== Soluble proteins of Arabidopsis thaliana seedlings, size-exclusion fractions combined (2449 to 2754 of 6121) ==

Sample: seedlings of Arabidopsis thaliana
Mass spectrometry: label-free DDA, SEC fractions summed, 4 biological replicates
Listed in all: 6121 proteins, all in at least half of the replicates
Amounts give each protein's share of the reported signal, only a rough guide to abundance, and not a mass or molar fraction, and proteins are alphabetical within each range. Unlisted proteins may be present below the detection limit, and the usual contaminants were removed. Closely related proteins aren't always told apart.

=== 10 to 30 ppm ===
2ODDC23.2 – Homoarginine-6-hydroxylase 2-ODD-C23.2
4CLL9 – 4-coumarate--CoA ligase-like 9
AAC1 – ADP,ATP carrier protein 1, mitochondrial
AAO3 – Abscisic-aldehyde oxidase
ABA2 – Xanthoxin dehydrogenase
ADF1 – Actin-depolymerizing factor 1
AGD8 – Probable ADP-ribosylation factor GTPase-activating protein AGD8
AGO4 – Protein argonaute 4
AHA1 – ATPase 1, plasma membrane-type
AHL – 3',5'-bisphosphate nucleotidase AHL
ALY3 – THO complex subunit 4C
ANN2 – Annexin D2
APS3 – ATP-sulfurylase 3, chloroplastic
ASB1 – Anthranilate synthase beta subunit 1, chloroplastic
ASB2 – Anthranilate synthase beta subunit 2, chloroplastic
ASN1 – Asparagine synthetase [glutamine-hydrolyzing] 1
ASPG1 – Protein ASPARTIC PROTEASE IN GUARD CELL 1
AT1G03110.1 – Transducin/WD40 repeat-like superfamily protein
At1g03350 – BSD domain-containing protein
At1g03900 – Uncharacterized protein At1g03900
At1g07700 – Thioredoxin-like 4, chloroplastic
At1g08370 – mRNA-decapping enzyme-like protein
AT1G10590 – Nucleic acid-binding, OB-fold-like protein
AT1G11360 – Adenine nucleotide alpha hydrolases-like superfamily protein
AT1G19740.1 – ATP-dependent protease La (LON) domain protein
At1g20410 – Pseudouridine synthase family protein
AT1G21630 – Calcium-binding EF hand family protein
AT1G27540.2 – Protein of unknown function (DUF295)
At1g29350 – Kinase-related protein of unknown function (DUF1296)
AT1G30070 – SGS domain-containing protein
At1g33040 – Nascent polypeptide-associated complex subunit alpha-like protein 5
At1g33680 – KH domain-containing protein
AT1G35420 – alpha/beta-Hydrolases superfamily protein
AT1G47820 – unknown protein
At1g47840 – Hexokinase-like 1 protein
At1g51650 – ATP synthase subunit epsilon, mitochondrial
AT1G55450 – S-adenosyl-L-methionine-dependent methyltransferases superfamily protein
AT1G56000 – FAD/NAD(P)-binding oxidoreductase family protein
At1g57770 – FAD/NAD(P)-binding oxidoreductase family protein
At1g60990 – Putative transferase At1g60990, chloroplastic
At1g61730 – Probable transcription factor At1g61730
At1g66130 – NAD(P)-binding Rossmann-fold superfamily protein
At1g68730 – Zim17-type zinc finger protein
At1g80270 – Pentatricopeptide repeat-containing protein At1g80270, mitochondrial
At2g01190 – Octicosapeptide/Phox/Bem1p family protein
At2g03820 – nonsense-mediated mRNA decay NMD3 family protein
AT2G04690 – Pyridoxamine 5-phosphate oxidase family protein
AT2G15860 – unknown protein
At2g20020 – CRS2-associated factor 1, chloroplastic
At2g20280 – Zinc finger CCCH domain-containing protein 21
AT2G26210 – Ankyrin repeat family protein
At2g27900 – AT2G27900 protein
At2g33180 – unknown protein
AT2G35830 – unknown protein
At2g40730 – Protein kinase family protein with ARM repeat domain
At2g41950 – unknown protein
AT2G43180 – Phosphoenolpyruvate carboxylase family protein
At2g47710 – Adenine nucleotide alpha hydrolases-like superfamily protein
AT2G47960.1 – unknown protein
At3g02770 – Putative 4-hydroxy-4-methyl-2-oxoglutarate aldolase 1
At3g03320 – RNA-binding ASCH domain protein
At3g03920 – Putative H/ACA ribonucleoprotein complex subunit 1-like protein 1
At3g04480 – endoribonucleases
AT3G06670.1 – binding
AT3G07460 – Protein of unknown function, DUF538
At3g07640 – unknown protein
At3g07670 – Rubisco methyltransferase family protein
AT3G07810 – RNA-binding (RRM/RBD/RNP motifs) family protein
AT3G10020 – unknown protein
At3g11500 – Small nuclear ribonucleoprotein family protein
AT3G14900.1 – unknown protein
At3g14920 – Peptide-N4-(N-acetyl-beta-glucosaminyl)asparagine amidase A protein
At3g16190 – Probable inactive nicotinamidase At3g16190
AT3G17300 – unknown protein
At3g22980 – Ribosomal protein S5/Elongation factor G/III/V family protein
AT3G27160.1 – Ribosomal protein S21 family protein
At3g28460 – methyltransferases
At3g46100 – Histidine--tRNA ligase, chloroplastic/mitochondrial
AT3G47560 – alpha/beta-Hydrolases superfamily protein
AT3G54760 – dentin sialophosphoprotein-related
AT3G54970 – D-aminoacid aminotransferase-like PLP-dependent enzymes superfamily protein
At3g55020 – Ypt/Rab-GAP domain of gyp1p superfamily protein
At3g55240 – Plant protein 1589 of unknown function
At3g56460 – GroES-like zinc-binding alcohol dehydrogenase family protein
At3g58180 – Deoxyhypusine hydroxylase
At3g58600 – Adaptin ear-binding coat-associated protein 1 NECAP-1
At3g59040 – Pentatricopeptide repeat-containing protein At3g59040
At3g60510 – 3-hydroxyisobutyryl-CoA hydrolase-like protein 1, mitochondrial
AT3G62010 – unknown protein
At4g01400 – Pentatricopeptide repeat-containing protein At4g01400, mitochondrial
At4g02340 – alpha/beta-Hydrolases superfamily protein
At4g05150 – Octicosapeptide/Phox/Bem1p family protein
At4g08280 – Thioredoxin superfamily protein
At4g15930 – Dynein light chain type 1 family protein
AT4G17470 – alpha/beta-Hydrolases superfamily protein
AT4G18905 – Transducin/WD40 repeat-like superfamily protein
AT4G22010.1 – SKU5 similar 4
AT4G22285 – Ubiquitin C-terminal hydrolases superfamily protein
At4g22530 – S-adenosyl-L-methionine-dependent methyltransferases superfamily protein
AT4G22720.2 – Actin-like ATPase superfamily protein
At4g24930 – Thylakoid lumenal 17.9 kDa protein, chloroplastic
AT4G28300 – Protein of unknown function (DUF1421)
AT4G29520.1 – LOCATED IN: endoplasmic reticulum, plasma membrane
At4g29750 – CRS1 / YhbY (CRM) domain-containing protein
At4g30220 – Probable small nuclear ribonucleoprotein F
At4g31210 – DNA topoisomerase, type IA, core
AT4G37210 – Tetratricopeptide repeat (TPR)-like superfamily protein
AT4G38225 – unknown protein
At4g38890 – tRNA-dihydrouridine(47) synthase [NAD(P)(+)]-like
At5g02280 – SNARE-like superfamily protein
At5g04710 – Zn-dependent exopeptidases superfamily protein
At5g04885 – Glycosyl hydrolase family protein
At5g08100 – Isoaspartyl peptidase/L-asparaginase 1
At5g09620 – Octicosapeptide/Phox/Bem1p family protein
AT5G11500 – unknown protein
AT5G11720.1 – Glycosyl hydrolases family 31 protein
At5g14540 – Protein of unknown function (DUF1421)
At5g14680 – Adenine nucleotide alpha hydrolases-like superfamily protein
At5g14790 – ARM repeat superfamily protein
At5g16210 – HEAT repeat-containing protein
At5g19150 – ATP-dependent (S)-NAD(P)H-hydrate dehydratase
At5g19485 – transferases
AT5G21105 – Plant L-ascorbate oxidase
At5g22480 – ZPR1 zinc-finger domain protein
AT5G23760.1 – Copper transport protein family
AT5G23840 – MD-2-related lipid recognition domain-containing protein
At5g34940 – Heparanase-like protein 3
At5g35970 – P-loop containing nucleoside triphosphate hydrolases superfamily protein
At5g38640 – NagB/RpiA/CoA transferase-like superfamily protein
At5g38890 – Nucleic acid-binding, OB-fold-like protein
At5g39080 – HXXXD-type acyl-transferase family protein
AT5G40490.1 – RNA-binding (RRM/RBD/RNP motifs) family protein
At5g42765 – INVOLVED IN: biological_process unknown
AT5G44500 – Small nuclear ribonucleoprotein family protein
AT5G46020.1
At5g52190 – Sugar isomerase (SIS) family protein
AT5G55530 – Calcium-dependent lipid-binding (CaLB domain) family protein
At5g57040 – Lactoylglutathione lyase / glyoxalase I family protein
At5g57460 – unknown protein
At5g58090 – Glucan endo-1,3-beta-glucosidase 6
AT5G59480 – Haloacid dehalogenase-like hydrolase (HAD) superfamily protein
At5g60590 – DHBP synthase RibB-like alpha/beta domain
AT5G64250 – Aldolase-type TIM barrel family protein
At5g65840 – Thioredoxin superfamily protein
AT5G66200.1 – armadillo repeat only 2
ATG7 – Ubiquitin-like modifier-activating enzyme atg7
ATJ2 – Chaperone protein dnaJ 2
ATXR2 – Histone-lysine N-methyltransferase ATXR2
CAR8 – Protein C2-DOMAIN ABA-RELATED 8
CBSCBS2 – SNF1-related protein kinase regulatory subunit gamma-1-like
CDC5 – Cell division cycle 5-like protein
CER26 – Protein ECERIFERUM 26
CFIS2 – Pre-mRNA cleavage factor Im 25 kDa subunit 2
CIA1 – Protein CIA1
CLPF – Clp protease adapter protein ClpF, chloroplastic
CLPX1 – CLP protease regulatory subunit CLPX1, mitochondrial
COG1 – Conserved oligomeric Golgi complex subunit 1
COG2 – Conserved oligomeric Golgi complex subunit 2
COG6 – Conserved oligomeric Golgi complex subunit 6
CPRD49 – GDSL esterase/lipase CPRD49
CPSF100 – Cleavage and polyadenylation specificity factor subunit 2
CPSF73-I – Cleavage and polyadenylation specificity factor subunit 3-I
CRK9/CRK8 – Putative cysteine-rich receptor-like protein kinase 9
CXE13 – Probable carboxylesterase 13
CYCLASE2 – Cyclase-like protein 2
CYP20-1 – Peptidyl-prolyl cis-trans isomerase CYP20-1
CYP71 – Peptidyl-prolyl cis-trans isomerase CYP71
CYP73A5 – Trans-cinnamate 4-monooxygenase
DEK3 – DEK domain-containing chromatin-associated protein 3
DHS – Deoxyhypusine synthase
DIR13 – Dirigent protein 13
DSK2B – Ubiquitin domain-containing protein DSK2b
DSPTP1B – Dual specificity protein phosphatase 1B
ECHIA – Probable enoyl-CoA hydratase 1, peroxisomal
EMB514 – Protein EMBRYO DEFECTIVE 514
ENODL15 – Early nodulin-like protein 15
EPSIN2 – Clathrin interactor EPSIN 2
ETFA – Electron transfer flavoprotein subunit alpha, mitochondrial
EXO70A1 – Exocyst complex component EXO70A1
FKBP12 – Peptidyl-prolyl cis-trans isomerase FKBP12
FKGP – Bifunctional fucokinase/GDP-fucose pyrophosphorylase
FLA17 – Fasciclin-like arabinogalactan protein 17
FLS5 – Probable flavonol synthase 5
FREE1 – Protein FREE1
FTRC – Ferredoxin-thioredoxin reductase catalytic chain, chloroplastic
FXG1 – Alpha-L-fucosidase 3
GALAK – Galacturonokinase
GGH3 – Probable gamma-glutamyl hydrolase 3
GNA1 – Glucosamine 6-phosphate N-acetyltransferase
HEN2 – DExH-box ATP-dependent RNA helicase DExH10
HGO – Homogentisate 1,2-dioxygenase
HNL – Alpha-hydroxynitrile lyase
HSBP – Heat shock factor-binding protein
IMPA3 – Importin subunit alpha-3
IMPDH – Inosine-5'-monophosphate dehydrogenase 1
ISA2 – Isoamylase 2, chloroplastic
ISPE – 4-diphosphocytidyl-2-C-methyl-D-erythritol kinase, chloroplastic
KAI2 – Probable esterase KAI2
LSM2 – Sm-like protein LSM2
LSM7 – Sm-like protein LSM7
LSMT-L – [Fructose-bisphosphate aldolase]-lysine N-methyltransferase, chloroplastic
MBD10 – Methyl-CpG-binding domain-containing protein 10
MIND1 – Septum site-determining protein minD homolog, chloroplastic
MOCS3 – Adenylyltransferase and sulfurtransferase MOCS3
MOS14 – Transportin MOS14
MS3 – 5-methyltetrahydropteroyltriglutamate--homocysteine methyltransferase 3, chloroplastic
MSI2 – WD-40 repeat-containing protein MSI2
MSRB9 – Peptide methionine sulfoxide reductase B9
MTV1 – Protein MODIFIED TRANSPORT TO THE VACUOLE 1
NAA10 – N-terminal acetyltransferase A complex catalytic subunit NAA10
NATA1 – L-ornithine N5-acetyltransferase NATA1
NEET – CDGSH iron-sulfur domain-containing protein NEET
NOA1 – NO-associated protein 1, chloroplastic/mitochondrial
NSF – Vesicle-fusing ATPase
NUDT14 – Nudix hydrolase 14, chloroplastic
NUDT19 – Nudix hydrolase 19, chloroplastic
OPR2 – 12-oxophytodienoate reductase 2
ORRM2 – Organelle RRM domain-containing protein 2, mitochondrial
OTU1 – OVARIAN TUMOR DOMAIN-containing deubiquitinating enzyme 1
PAE5 – Pectin acetylesterase 5
PAP9 – Probable plastid-lipid-associated protein 9, chloroplastic
PATL1 – Patellin-1
PBC2 – Proteasome subunit beta type-3-B
PCNA – Proliferating cellular nuclear antigen 1
PDL2 – Pterin-4-alpha-carbinolamine dehydratase 2, mitochondrial
PDX2 – Probable pyridoxal 5'-phosphate synthase subunit PDX2
PER12 – Peroxidase 12
PER15/PER14 – Peroxidase 15
PFD2 – Prefoldin subunit 2
PFD3 – Prefoldin subunit 3
PFK6 – ATP-dependent 6-phosphofructokinase 6
PGDH3 – D-3-phosphoglycerate dehydrogenase 3, chloroplastic
PGL5 – Probable 6-phosphogluconolactonase 5
PGLP2 – Phosphoglycolate phosphatase 2
PLP3B – Thioredoxin domain-containing protein PLP3B
PLR3 – Probable pinoresinol-lariciresinol reductase 3
PP16-2 – 16 kDa phloem protein 2
PP2A3 – Serine/threonine-protein phosphatase PP2A-3 catalytic subunit
PTAC12 – Protein PLASTID TRANSCRIPTIONALLY ACTIVE 12, chloroplastic
PTAC6 – PLASTID TRANSCRIPTIONALLY ACTIVE protein 6, chloroplastic
PUX1 – Plant UBX domain-containing protein 1
PUX5 – Plant UBX domain-containing protein 5
PUX7 – Plant UBX domain-containing protein 7
PUX8 – Plant UBX domain-containing protein 8
RABB1C – Ras-related protein RABB1c
RAD23C – Ubiquitin receptor RAD23c
RANGAP1 – RAN GTPase-activating protein 1
RCE1 – NEDD8-conjugating enzyme Ubc12
RLF – Cytochrome b5 domain-containing protein RLF
RPL10AC – Large ribosomal subunit protein uL1x
RPL10C – Large ribosomal subunit protein uL16x
RPL18AC – Large ribosomal subunit protein eL20x
RPL19C – Large ribosomal subunit protein eL19y
RPL35AB – Large ribosomal subunit protein eL33z
RPL35D – Large ribosomal subunit protein uL29w
RPL36AA – Large ribosomal subunit protein eL42z/eL42y
RPL39A – Large ribosomal subunit protein eL39z/eL39x
RPL9D – Large ribosomal subunit protein uL6x
RPP1B – Large ribosomal subunit protein P1z
RPS14C – Small ribosomal subunit protein uS11x
RPS15A – Small ribosomal subunit protein uS19u
RPS6A – Small ribosomal subunit protein eS6z
RRP5 – rRNA biogenesis protein RRP5
RS41 – Serine/arginine-rich splicing factor RS41
RTNLB1 – Reticulon-like protein B1
RUB1/UBQ12 – Ubiquitin-NEDD8-like protein RUB1
RZ1C – Glycine-rich RNA-binding protein RZ1C
SBP3 – Selenium-binding protein 3
SCPL48 – Serine carboxypeptidase-like 48
SDR – Tropinone reductase homolog At2g29360
SDRA – Short-chain dehydrogenase/reductase SDRA
SEC10a – Exocyst complex component SEC10a
SEC23A – Protein transport protein SEC23 A
SEC5A – Exocyst complex component SEC5A
SGT1A – Protein SGT1 homolog A
SMD1B – Small nuclear ribonucleoprotein SmD1b
SNF4 – Sucrose nonfermenting 4-like protein
SPK1 – Guanine nucleotide exchange factor SPIKE 1
SRF7 – Protein STRUBBELIG-RECEPTOR FAMILY 7
SRP9 – Signal recognition particle 9 kDa protein
SWEETIE – Protein SWEETIE
TNO1 – Trans-Golgi network-localized SYP41-interacting protein 1
TPK1 – Thiamine pyrophosphokinase 1
TPS5 – Alpha,alpha-trehalose-phosphate synthase [UDP-forming] 5
TRM9 – tRNA (carboxymethyluridine(34)-5-O)-methyltransferase
TRZ2 – tRNase Z TRZ2, chloroplastic
TUBB1 – Tubulin beta-1 chain
TUBB8 – Tubulin beta-8 chain
TYRAAT2 – Arogenate dehydrogenase 2, chloroplastic
UAH – Ureidoglycolate hydrolase
UBC35 – Ubiquitin-conjugating enzyme E2 35
UGT71C4 – Flavonol 3-O-glucosyltransferase UGT71C4
UGT73B5 – UDP-glycosyltransferase 73B5
UGT75C1 – UDP-glycosyltransferase 75C1
UGT76B1 – UDP-glycosyltransferase 76B1
UGT76E11 – UDP-glycosyltransferase 76E11
UMK2 – Probable UMP-CMP kinase 2
UPL3 – E3 ubiquitin-protein ligase UPL3
URH1 – Uridine nucleosidase 1
VAC14 – Protein VAC14 homolog
VAMP711 – Vesicle-associated membrane protein 711
VDE1 – Violaxanthin de-epoxidase, chloroplastic
VPS35C – Vacuolar protein sorting-associated protein 35C
VSP1 – Vegetative storage protein 1
XK1 – D-ribulose kinase
ZEU1 – Thymidylate kinase